## COQ8A, Atypical kinase COQ8A, mitochondrial, Bos taurus [Q29RI0]

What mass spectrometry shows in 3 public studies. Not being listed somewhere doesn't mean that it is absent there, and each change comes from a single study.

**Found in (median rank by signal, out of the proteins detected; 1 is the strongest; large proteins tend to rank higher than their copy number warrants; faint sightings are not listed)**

longissimus thoracis muscle  no. 310 of 600 (1 study)
skeletal muscle  no. 470 of 940 (1 study)

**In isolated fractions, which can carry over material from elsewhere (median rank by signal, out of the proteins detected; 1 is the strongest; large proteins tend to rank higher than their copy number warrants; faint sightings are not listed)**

heart, mitochondria  no. 180 of 3500 (1 study)